# Lysine succinylation sites in rat hippocampus after chronic sleep deprivation compared with sham

Adult rats underwent chronic sleep deprivation, a model used to mimic long-term insomnia, and their hippocampi were compared with those of sham-handled controls. Tryptic peptides carrying succinyl-lysine were enriched with an antibody and quantified without labels. Succinylation adds a negatively charged four-carbon group to lysine using succinyl-CoA and is removed by sirtuin deacylases such as SIRT5 and SIRT7.

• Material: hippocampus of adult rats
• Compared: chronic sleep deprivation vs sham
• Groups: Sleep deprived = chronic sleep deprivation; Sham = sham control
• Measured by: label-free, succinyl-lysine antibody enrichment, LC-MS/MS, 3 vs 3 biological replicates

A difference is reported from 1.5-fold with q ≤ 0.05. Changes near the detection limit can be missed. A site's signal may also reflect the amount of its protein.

Of 1793 succinylation sites compared, 1 was higher and none lower in “Sleep deprived” than in “Sham”.

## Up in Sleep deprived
Gene,Residue,Accession,Fold,Same direction in
Pc,K992,P52873,47-fold,3/3

The site that stands out lies in pyruvate carboxylase, a mitochondrial enzyme that replenishes oxaloacetate for the TCA cycle and in brain is found mainly in astrocytes. Site intensities were not corrected for the amount of each parent protein, so a change at a site may partly reflect a change in protein level rather than in modification stoichiometry.